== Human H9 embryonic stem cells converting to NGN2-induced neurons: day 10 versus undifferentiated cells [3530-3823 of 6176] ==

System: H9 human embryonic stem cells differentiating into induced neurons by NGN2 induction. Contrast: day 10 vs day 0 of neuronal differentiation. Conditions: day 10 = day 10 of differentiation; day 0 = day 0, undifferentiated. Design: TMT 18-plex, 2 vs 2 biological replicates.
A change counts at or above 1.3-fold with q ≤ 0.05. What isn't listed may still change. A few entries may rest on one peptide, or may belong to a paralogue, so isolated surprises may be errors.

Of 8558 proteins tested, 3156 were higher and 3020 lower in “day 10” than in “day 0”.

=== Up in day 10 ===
Gene,Name,Fold,q
IFFO1,Non-homologous end joining factor IFFO1,2×,0.0007
TKFC,Triokinase/FMN cyclase,2×,2e-06
GLUL,Glutamine synthetase,2×,3e-06
PHF21A,PHD finger protein 21A,2×,2e-06
CLASP1,CLIP-associating protein 1,2×,2e-06
NDUFA12,NADH dehydrogenase [ubiquinone] 1 alpha subcomplex subunit 12,2×,3e-06
PTP4A1,Protein tyrosine phosphatase type IVA 1,2×,0.0003
GLO1,Lactoylglutathione lyase,2×,3e-05
MEST,Mesoderm-specific transcript homolog protein,2×,1e-05
WDR72,WD repeat-containing protein 72,2×,0.0003
VPS35L,VPS35 endosomal protein-sorting factor-like,2×,2e-06
NDUFS3,"NADH dehydrogenase [ubiquinone] iron-sulfur protein 3, mitochondrial",2×,3e-05
PTPN21,Tyrosine-protein phosphatase non-receptor type 21,2×,5e-06
ALG10B,"Dol-P-Glc:Glc(2)Man(9)GlcNAc(2)-PP-Dol alpha-1,2-glucosyltransferase",2×,0.0003
FIS1,Mitochondrial fission 1 protein,2×,4e-05
TUSC3,Dolichyl-diphosphooligosaccharide--protein glycosyltransferase subunit TUSC3,2×,3e-06
GJC1,Gap junction gamma-1 protein,2×,0.006
RTL8B,Retrotransposon Gag-like protein 8B,2×,1e-05
RAB35,Ras-related protein Rab-35,2×,4e-06
HARS1,"Histidine--tRNA ligase, cytoplasmic",2×,2e-06
MCOLN3,Mucolipin-3,2×,0.0002
TNFRSF10B,Tumor necrosis factor receptor superfamily member 10B,2×,1e-05
ZDHHC6,Palmitoyltransferase ZDHHC6,2×,3e-05
SLC12A6,Solute carrier family 12 member 6,2×,2e-06
AREL1,Apoptosis-resistant E3 ubiquitin protein ligase 1,2×,2e-05
SESN1,Sestrin-1,2×,2e-05
FXR2,RNA-binding protein FXR2,1.9×,2e-06
USE1,Vesicle transport protein USE1,1.9×,6e-06
HSF1,Heat shock factor protein 1,1.9×,8e-06
ZNF316,Zinc finger protein 316,1.9×,0.0001
DVL3,Segment polarity protein dishevelled homolog DVL-3,1.9×,2e-06
DHRS7,Dehydrogenase/reductase SDR family member 7,1.9×,6e-06
SKP1,S-phase kinase-associated protein 1,1.9×,7e-06
ZFYVE27,Protrudin,1.9×,2e-06
PFKM,"ATP-dependent 6-phosphofructokinase, muscle type",1.9×,2e-06
FAM98C,Protein FAM98C,1.9×,7e-05
NCSTN,Nicastrin,1.9×,4e-05
OXCT1,"Succinyl-CoA:3-ketoacid coenzyme A transferase 1, mitochondrial",1.9×,3e-06
CDYL2,Chromodomain Y-like protein 2,1.9×,3e-06
ATG7,Ubiquitin-like modifier-activating enzyme ATG7,1.9×,4e-06
CERCAM,Inactive glycosyltransferase 25 family member 3,1.9×,3e-05
ARHGAP35,Rho GTPase-activating protein 35,1.9×,1e-05
JUN,Transcription factor Jun,1.9×,8e-05
MYO9A,Unconventional myosin-IXa,1.9×,2e-06
HMBOX1,Homeobox-containing protein 1,1.9×,2e-05
ACVR1B,Activin receptor type-1B,1.9×,7e-05
HYKK,Hydroxylysine kinase,1.9×,0.0001
NDUFA6,NADH dehydrogenase [ubiquinone] 1 alpha subcomplex subunit 6,1.9×,3e-05
PRKAA2,5'-AMP-activated protein kinase catalytic subunit alpha-2,1.9×,9e-06
SMYD3,Histone-lysine N-methyltransferase SMYD3,1.9×,2e-06
RHOT1,Mitochondrial Rho GTPase 1,1.9×,2e-06
SH3RF1,E3 ubiquitin-protein ligase SH3RF1,1.9×,4e-06
DGKA,Diacylglycerol kinase alpha,1.9×,7e-06
SIL1,Nucleotide exchange factor SIL1,1.9×,6e-05
FAM133A,Protein FAM133A,1.9×,0.0004
RAB14,Ras-related protein Rab-14,1.9×,6e-06
AFDN,Afadin,1.9×,2e-06
DDAH1,"N(G),N(G)-dimethylarginine dimethylaminohydrolase 1",1.9×,2e-06
ATP2B2,Plasma membrane calcium-transporting ATPase 2,1.9×,1e-05
CPVL,Probable serine carboxypeptidase CPVL,1.9×,2e-06
DROSHA,Ribonuclease 3,1.9×,4e-05
HSD17B11,Estradiol 17-beta-dehydrogenase 11,1.9×,4e-06
SENP8,Sentrin-specific protease 8,1.9×,3e-05
SPTAN1,"Spectrin alpha chain, non-erythrocytic 1",1.9×,2e-06
CAMSAP1,Calmodulin-regulated spectrin-associated protein 1,1.9×,3e-05
NANS,N-acetylneuraminate-9-phosphate synthase,1.9×,3e-06
WWOX,WW domain-containing oxidoreductase,1.9×,4e-06
TSC2,Tuberin,1.9×,2e-06
FBRS,Probable fibrosin-1,1.9×,7e-05
RALGAPA1,Ral GTPase-activating protein subunit alpha-1,1.9×,3e-06
TMEM245,Transmembrane protein 245,1.9×,5e-05
ATP6V1B2,"V-type proton ATPase subunit B, brain isoform",1.9×,2e-06
PRKX,cAMP-dependent protein kinase catalytic subunit PRKX,1.9×,1e-05
CTIF,CBP80/20-dependent translation initiation factor,1.9×,7e-06
TMEM231,Transmembrane protein 231,1.9×,0.0006
LRRC8C,Volume-regulated anion channel subunit LRRC8C,1.9×,2e-05
PARP16,Protein mono-ADP-ribosyltransferase PARP16,1.9×,2e-05
P2RX4,P2X purinoceptor 4,1.9×,0.0009
FKBP2,Peptidyl-prolyl cis-trans isomerase FKBP2,1.9×,3e-06
UFL1,E3 UFM1-protein ligase 1,1.9×,3e-06
NDUFC2,NADH dehydrogenase [ubiquinone] 1 subunit C2,1.9×,6e-05
ADD2,Beta-adducin,1.9×,2e-06
CDK5RAP3,CDK5 regulatory subunit-associated protein 3,1.9×,3e-06
DVL2,Segment polarity protein dishevelled homolog DVL-2,1.9×,9e-06
IFT25,Intraflagellar transport protein 25 homolog,1.9×,1e-05
WDR11,WD repeat-containing protein 11,1.9×,2e-06
PGBD2,PiggyBac transposable element-derived protein 2,1.9×,6e-06
PHAF1,Phagosome assembly factor 1,1.9×,6e-05
HIC2,Hypermethylated in cancer 2 protein,1.9×,2e-05
CHCHD2,Coiled-coil-helix-coiled-coil-helix domain-containing protein 2,1.9×,4e-06
NDUFS4,"NADH dehydrogenase [ubiquinone] iron-sulfur protein 4, mitochondrial",1.9×,2e-05
PI4KA,Phosphatidylinositol 4-kinase alpha,1.9×,2e-06
PGRMC1,Membrane-associated progesterone receptor component 1,1.9×,3e-05
HSPA13,Heat shock 70 kDa protein 13,1.9×,4e-06
PIP4K2B,Phosphatidylinositol 5-phosphate 4-kinase type-2 beta,1.9×,3e-05
VPS52,Vacuolar protein sorting-associated protein 52 homolog,1.9×,2e-06
USP12,Ubiquitin carboxyl-terminal hydrolase 12,1.9×,0.0002
VPS26C,Vacuolar protein sorting-associated protein 26C,1.9×,2e-05
DCTD,Deoxycytidylate deaminase,1.9×,9e-05
SFXN1,Sideroflexin-1,1.9×,2e-06
TTC13,Tetratricopeptide repeat protein 13,1.9×,1e-05
UBE2G2,Ubiquitin-conjugating enzyme E2 G2,1.9×,2e-05
TMEM126A,Transmembrane protein 126A,1.9×,2e-05
TACC2,Transforming acidic coiled-coil-containing protein 2,1.9×,5e-06
TMEM260,Protein O-mannosyl-transferase TMEM260,1.9×,6e-06
OGFRL1,Opioid growth factor receptor-like protein 1,1.9×,0.0002
TERF2,Telomeric repeat-binding factor 2,1.9×,6e-05
PTPRD,Receptor-type tyrosine-protein phosphatase delta,1.9×,2e-06
INPP5A,Inositol polyphosphate-5-phosphatase A,1.9×,1e-05
PTEN,"Phosphatidylinositol 3,4,5-trisphosphate 3-phosphatase and dual-specificity protein phosphatase PTEN",1.9×,7e-05
UBTD2,Ubiquitin domain-containing protein 2,1.9×,2e-05
PCYOX1,Prenylcysteine oxidase 1,1.9×,8e-06
ATP6V1B1,"V-type proton ATPase subunit B, kidney isoform",1.9×,1e-05
MCEE,"Methylmalonyl-CoA epimerase, mitochondrial",1.9×,4e-06
ABHD14B,Putative protein-lysine deacylase ABHD14B,1.9×,3e-06
CEP250,Centrosome-associated protein CEP250,1.9×,2e-06
FRY,Protein furry homolog,1.9×,0.0001
ENTPD4,Ectonucleoside triphosphate diphosphohydrolase 4,1.9×,4e-05
NUCB1,Nucleobindin-1,1.9×,5e-05
BAIAP2,"Isoform of Q9UQB8, Brain-specific angiogenesis inhibitor 1-associated protein 2",1.9×,9e-06
NCDN,Neurochondrin,1.9×,0.0007
FCHSD2,F-BAR and double SH3 domains protein 2,1.9×,1e-05
PIK3R3,Phosphatidylinositol 3-kinase regulatory subunit gamma,1.9×,0.0004
FMC1,Protein FMC1 homolog,1.9×,0.0003
EIF4E3,Eukaryotic translation initiation factor 4E type 3,1.9×,0.0001
TTL,Tubulin--tyrosine ligase,1.9×,4e-05
CNPY3,Protein canopy homolog 3,1.9×,1e-05
A0A096LPI6,"readthrough, Utp12 domain-containing protein",1.9×,3e-05
TMEM53,Transmembrane protein 53,1.9×,0.002
NDUFV1,"NADH dehydrogenase [ubiquinone] flavoprotein 1, mitochondrial",1.9×,3e-06
RALY,RNA-binding protein Raly,1.9×,2e-06
BTBD9,BTB/POZ domain-containing protein 9,1.9×,0.0005
LIPE,Hormone-sensitive lipase,1.9×,4e-05
PARD3B,Partitioning defective 3 homolog B,1.9×,0.0009
PLEKHM2,Pleckstrin homology domain-containing family M member 2,1.9×,2e-06
P4HA2,Prolyl 4-hydroxylase subunit alpha-2,1.9×,1e-05
SNF8,Vacuolar-sorting protein SNF8,1.9×,3e-05
SLC25A30,Kidney mitochondrial carrier protein 1,1.9×,0.0002
MGST3,"Glutathione S-transferase 3, mitochondrial",1.9×,2e-05
GNA11,Guanine nucleotide-binding protein subunit alpha-11,1.9×,2e-06
HADH,"Hydroxyacyl-coenzyme A dehydrogenase, mitochondrial",1.9×,4e-06
DIXDC1,Dixin,1.9×,4e-05
PSMF1,Proteasome inhibitor PI31 subunit,1.9×,2e-06
RC3H2,Roquin-2,1.9×,8e-06
CCDC149,Coiled-coil domain-containing protein 149,1.9×,2e-05
SARDH,"Sarcosine dehydrogenase, mitochondrial",1.9×,1e-05
ALG3,"Dol-P-Man:Man(5)GlcNAc(2)-PP-Dol alpha-1,3-mannosyltransferase",1.9×,0.0002

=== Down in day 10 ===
Gene,Description,Fold,q
TM9SF2,Transmembrane 9 superfamily member 2,1.9×,3e-06
TRAP1,"Heat shock protein 75 kDa, mitochondrial",1.9×,3e-06
IBTK,Inhibitor of Bruton tyrosine kinase,1.9×,1e-05
MRRF,"Ribosome-recycling factor, mitochondrial",1.9×,6e-06
HMCN1,Hemicentin-1,1.8×,0.0004
VASH2,Tubulinyl-Tyr carboxypeptidase 2,1.8×,2e-05
ELP4,Elongator complex protein 4,1.8×,4e-05
MTPAP,"Poly(A) RNA polymerase, mitochondrial",1.8×,3e-06
PFAS,Phosphoribosylformylglycinamidine synthase,1.8×,3e-06
LSM1,U6 snRNA-associated Sm-like protein LSm1,1.8×,0.001
RPL28,Large ribosomal subunit protein eL28,1.8×,7e-06
RBM25,RNA-binding protein 25,1.8×,5e-05
CPM,Carboxypeptidase M,1.8×,0.001
TAOK3,Serine/threonine-protein kinase TAO3,1.8×,3e-06
SETDB1,Histone-lysine N-methyltransferase SETDB1,1.8×,2e-05
ACTR5,Actin-related protein 5,1.8×,3e-06
ORC5,Origin recognition complex subunit 5,1.8×,3e-06
ZNF564,Zinc finger protein 564,1.8×,0.003
MRI1,Methylthioribose-1-phosphate isomerase,1.8×,3e-06
RPL10,Large ribosomal subunit protein uL16,1.8×,3e-06
GINS2,DNA replication complex GINS protein PSF2,1.8×,7e-06
PHF20,PHD finger protein 20,1.8×,0.0002
SRRM2,Serine/arginine repetitive matrix protein 2,1.8×,7e-06
GPR108,Protein GPR108,1.8×,0.0001
FBXO2,F-box only protein 2,1.8×,3e-06
HYCC1,Hyccin,1.8×,6e-05
HDDC3,"Guanosine-3',5'-bis(diphosphate) 3'-pyrophosphohydrolase MESH1",1.8×,2e-05
TFE3,Transcription factor E3,1.8×,5e-05
LGALS3BP,Galectin-3-binding protein,1.8×,8e-05
MED1,Mediator of RNA polymerase II transcription subunit 1,1.8×,0.0002
ELP5,Elongator complex protein 5,1.8×,4e-06
ATAD3A,ATPase family AAA domain-containing protein 3A,1.8×,7e-06
RCC1,Regulator of chromosome condensation,1.8×,2e-05
TBC1D8,TBC1 domain family member 8,1.8×,0.007
DHX29,ATP-dependent RNA helicase DHX29,1.8×,3e-06
ALKBH8,tRNA (carboxymethyluridine(34)-5-O)-methyltransferase ALKBH8,1.8×,0.0002
CHRAC1,Chromatin accessibility complex protein 1,1.8×,1e-05
SPEN,Msx2-interacting protein,1.8×,5e-06
CD200,OX-2 membrane glycoprotein,1.8×,4e-06
SLX4,Structure-specific endonuclease subunit SLX4,1.8×,0.001
NUDT15,Nucleotide triphosphate diphosphatase NUDT15,1.8×,0.0002
RFC3,Replication factor C subunit 3,1.8×,3e-06
PTPMT1,Phosphatidylglycerophosphatase and protein-tyrosine phosphatase 1,1.8×,8e-06
ARL2,ADP-ribosylation factor-like protein 2,1.8×,2e-05
KIF27,Kinesin-like protein KIF27,1.8×,0.004
DCBLD1,"Discoidin, CUB and LCCL domain-containing protein 1",1.8×,0.0002
STXBP3,Syntaxin-binding protein 3,1.8×,1e-05
ARMC9,LisH domain-containing protein ARMC9,1.8×,1e-05
HSPA4,Heat shock 70 kDa protein 4,1.8×,3e-06
AGPS,"Alkyldihydroxyacetonephosphate synthase, peroxisomal",1.8×,5e-06
HOOK2,Protein Hook homolog 2,1.8×,2e-05
RPL10A,Large ribosomal subunit protein uL1,1.8×,7e-06
QKI,KH domain-containing RNA-binding protein QKI,1.8×,2e-05
TMEM87A,Transmembrane protein 87A,1.8×,3e-06
SRD5A3,Polyprenal reductase,1.8×,0.001
CAPRIN1,Caprin-1,1.8×,4e-06
RAB9A,Ras-related protein Rab-9A,1.8×,4e-06
FDFT1,Squalene synthase,1.8×,3e-06
TAF9,Transcription initiation factor TFIID subunit 9,1.8×,5e-06
CHFR,E3 ubiquitin-protein ligase CHFR,1.8×,0.0002
CECR2,Chromatin remodeling regulator CECR2,1.8×,4e-06
ENDOG,"Endonuclease G, mitochondrial",1.8×,2e-05
DBI,Acyl-CoA-binding protein,1.8×,2e-05
PXN,Paxillin,1.8×,0.0006
SYNGR1,Synaptogyrin-1,1.8×,2e-05
STEEP1,STING ER exit protein,1.8×,1e-05
MCM9,DNA helicase MCM9,1.8×,6e-05
THADA,tRNA (32-2'-O)-methyltransferase regulator THADA,1.8×,3e-06
EIF3H,Eukaryotic translation initiation factor 3 subunit H,1.8×,9e-06
TYW3,tRNA wybutosine-synthesizing protein 3 homolog,1.8×,6e-05
PITPNM1,Membrane-associated phosphatidylinositol transfer protein 1,1.8×,0.002
EHD3,EH domain-containing protein 3,1.8×,3e-06
EP300,Histone acetyltransferase p300,1.8×,5e-06
NUDT4B,Diphosphoinositol polyphosphate phosphohydrolase NUDT4B,1.8×,0.0008
TIMM44,Mitochondrial import inner membrane translocase subunit TIM44,1.8×,3e-06
NOTCH1,Neurogenic locus notch homolog protein 1,1.8×,1e-05
MCM4,DNA replication licensing factor MCM4,1.8×,3e-06
RIPK1,Receptor-interacting serine/threonine-protein kinase 1,1.8×,8e-06
NCAPD2,Condensin complex subunit 1,1.8×,1e-05
ELOA,Elongin-A,1.8×,2e-05
ZSWIM1,Zinc finger SWIM domain-containing protein 1,1.8×,9e-05
XPO5,Exportin-5,1.8×,4e-06
GLRX3,Glutaredoxin-3,1.8×,4e-06
USP10,Ubiquitin carboxyl-terminal hydrolase 10,1.8×,3e-06
HAUS4,HAUS augmin-like complex subunit 4,1.8×,4e-06
PRPS2,Ribose-phosphate pyrophosphokinase 2,1.8×,7e-06
NCAPH,Condensin complex subunit 2,1.8×,5e-06
MTG1,Mitochondrial ribosome-associated GTPase 1,1.8×,2e-05
ENTR1,Endosome-associated-trafficking regulator 1,1.8×,3e-05
FANCF,Fanconi anemia group F protein,1.8×,0.0005
CNNM3,Metal transporter CNNM3,1.8×,8e-05
DENND4C,DENN domain-containing protein 4C,1.8×,4e-06
SDE2,Splicing regulator SDE2,1.8×,0.0002
EMSY,BRCA2-interacting transcriptional repressor EMSY,1.8×,4e-06
RPL14,Large ribosomal subunit protein eL14,1.8×,6e-06
FLNB,Filamin-B,1.8×,3e-06
PTDSS1,Phosphatidylserine synthase 1,1.8×,8e-05
MRPL23,Large ribosomal subunit protein uL23m,1.8×,0.006
SET,Protein SET,1.8×,2e-05
RRM1,Ribonucleoside-diphosphate reductase large subunit,1.8×,2e-05
NOPCHAP1,NOP protein chaperone 1,1.8×,0.0005
SGO1,Shugoshin 1,1.8×,0.0002
GPI,Glucose-6-phosphate isomerase,1.8×,2e-05
FAM136A,Protein FAM136A,1.8×,7e-05
NOTCH2,Neurogenic locus notch homolog protein 2,1.8×,8e-06
EXOSC4,Exosome complex component RRP41,1.8×,4e-05
TTLL5,Tubulin polyglutamylase TTLL5,1.8×,0.0001
LRIF1,Ligand-dependent nuclear receptor-interacting factor 1,1.8×,8e-06
TELO2,Telomere length regulation protein TEL2 homolog,1.8×,3e-06
SPAG7,Sperm-associated antigen 7,1.8×,3e-06
TUBE1,Tubulin epsilon chain,1.8×,1e-05
BAG2,BAG family molecular chaperone regulator 2,1.8×,7e-05
ARHGAP12,Rho GTPase-activating protein 12,1.8×,6e-06
CDK11B,Cyclin-dependent kinase 11B,1.8×,7e-06
RAB27A,Ras-related protein Rab-27A,1.8×,2e-05
KIZ,Centrosomal protein kizuna,1.8×,0.0006
SMARCA1,SWI/SNF-related matrix-associated actin-dependent regulator of chromatin subfamily A member 1,1.8×,4e-06
RPL5,Large ribosomal subunit protein uL18,1.8×,3e-06
CEP95,Centrosomal protein of 95 kDa,1.8×,0.0002
SBNO1,Protein strawberry notch homolog 1,1.8×,4e-06
CD83,CD83 antigen,1.8×,0.0001
AHCYL1,S-adenosylhomocysteine hydrolase-like protein 1,1.8×,5e-06
SPDL1,Protein Spindly,1.8×,4e-06
CMSS1,Protein CMSS1,1.8×,0.0002
UBE2O,(E3-independent) E2 ubiquitin-conjugating enzyme,1.8×,4e-06
NKTR,NK-tumor recognition protein,1.8×,0.004
KARS1,Lysine--tRNA ligase,1.8×,7e-06
WRAP73,WD repeat-containing protein WRAP73,1.8×,0.004
CSE1L,Exportin-2,1.8×,4e-06
TPD52L1,Tumor protein D53,1.8×,0.0005
TEFM,"Transcription elongation factor, mitochondrial",1.8×,2e-05
OGFOD3,2-oxoglutarate and iron-dependent oxygenase domain-containing protein 3,1.8×,0.0007
SCLT1,Sodium channel and clathrin linker 1,1.8×,0.0001
SYF2,Pre-mRNA-splicing factor SYF2,1.8×,3e-05
ZMYM2,Zinc finger MYM-type protein 2,1.8×,4e-06
FAM193B,Protein FAM193B,1.8×,2e-05
DDX23,Probable ATP-dependent RNA helicase DDX23,1.8×,4e-06
LGR4,Leucine-rich repeat-containing G-protein coupled receptor 4,1.8×,0.002
MRPL12,Large ribosomal subunit protein bL12m,1.8×,4e-05
PTPN2,Tyrosine-protein phosphatase non-receptor type 2,1.8×,4e-06
METTL15,12S rRNA N(4)-cytidine methyltransferase METTL15,1.8×,2e-05
INTS6,Integrator complex subunit 6,1.8×,6e-06
CSRP2,Cysteine and glycine-rich protein 2,1.8×,2e-05
STXBP6,Syntaxin-binding protein 6,1.8×,0.0009
TEX10,Testis-expressed protein 10,1.8×,4e-06
MTHFS,5-formyltetrahydrofolate cyclo-ligase,1.8×,3e-05
TSEN54,tRNA-splicing endonuclease subunit Sen54,1.8×,4e-06